Complement C2 (C2) in Rattus norvegicus

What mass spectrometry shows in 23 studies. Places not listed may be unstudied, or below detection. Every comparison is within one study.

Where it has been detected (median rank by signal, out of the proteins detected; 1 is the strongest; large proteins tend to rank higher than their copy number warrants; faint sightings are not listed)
• bronchoalveolar lavage fluid	#65 of 470 (1 study)
• cerebrospinal fluid	#120 of 730 (2 studies, 92 to 140)
• blood serum	#130 of 660 (2 studies, 17 to 240)
• blood plasma	#130 of 670 (2 studies, 120 to 150)
• saliva	#210 of 360 (1 study)
• ovary	#690 of 2400 (1 study)
• neurointermediate lobe of pituitary	#1900 of 7400 (2 studies, 1700 to 2000)
• heart left ventricle	#1500 of 2800 (1 study)
• urine	#1300 of 1900 (1 study)
• lung	#2700 of 7600 (2 studies, 2500 to 2900)
• left atrium	#2600 of 5600 (1 study)
• right atrium	#2700 of 5700 (1 study)
• heart	#2600 of 5500 (4 studies, 970 to 3300)
• brain	#2400 of 3900 (1 study)
• right ventricle	#2800 of 5300 (1 study)
• left ventricle	#3000 of 5400 (1 study)
• liver	#2800 of 4100 (3 studies, 2400 to 4400)

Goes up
• NHE6 knockout vs wild type — hippocampus of young (1.5-month-old) male rats — 2.5-fold (n=7)
• NHE6 knockout vs wild type — hippocampus of 8.5-month-old male rats — 2.8-fold (n=7)
• 6 h after oleic acid vs before treatment — lung tissue of rats — 2-fold (n=3)